# Drosophila melanogaster ball Nucleosomal histone kinase 1 [Q7KRY6]

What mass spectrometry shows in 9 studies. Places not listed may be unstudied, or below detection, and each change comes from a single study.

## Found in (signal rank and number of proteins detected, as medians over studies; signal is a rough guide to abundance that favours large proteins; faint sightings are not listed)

embryo [#1100 of 1600 (1 study)]
S2R+ cells [#2900 of 4200 (1 study)]
prepupa [#3700 of 6900 (1 study)]

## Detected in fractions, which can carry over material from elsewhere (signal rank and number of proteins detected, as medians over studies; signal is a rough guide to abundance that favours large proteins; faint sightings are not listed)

embryo, nucleus [#230 of 3600 (1 study)]
Kc167 cells, nucleus [#270 of 3600 (1 study)]

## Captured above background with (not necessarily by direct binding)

Vasa-GFP pull-down vs GFP alone [anti-GFP pull-downs from ovaries of transgenic Drosophila melanogaster flies]: quantified only in Vasa (n=3)
Myc::Ecd del34 pull-down vs mock [anti-Myc immunoprecipitates from Drosophila melanogaster S2 cells]: 3× (n=4)
double-stranded ISD vs single-stranded ISD DNA [nucleic acid affinity pull-downs from lysates of Drosophila melanogaster S2 cells]: quantified only in dsISD DNA (n=3)
hangover-GFP anti-GFP IP vs untagged control anti-GFP IP [nuclear extracts of Drosophila S2 cells]: 6.9× (n=3)